# Atp4a (Potassium-transporting ATPase alpha chain 1) in Rattus norvegicus [P09626]

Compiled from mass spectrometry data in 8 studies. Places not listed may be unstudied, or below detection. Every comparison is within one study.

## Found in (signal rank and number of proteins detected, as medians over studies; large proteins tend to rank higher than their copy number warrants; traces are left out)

• brain [no. 590 of 3500 (3 studies, 270 to 2400)]
• PC12 cells [no. 720 of 3600 (1 study)]
• spinal cord [no. 2000 of 5500 (2 studies, 71 to 3900)]
• kidney [no. 2700 of 5100 (1 study)]
• INS-1E cells [no. 6400 of 10000 (1 study)]

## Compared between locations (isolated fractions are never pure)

• lung vs kidney — Rattus norvegicus — 13x lower (n=4)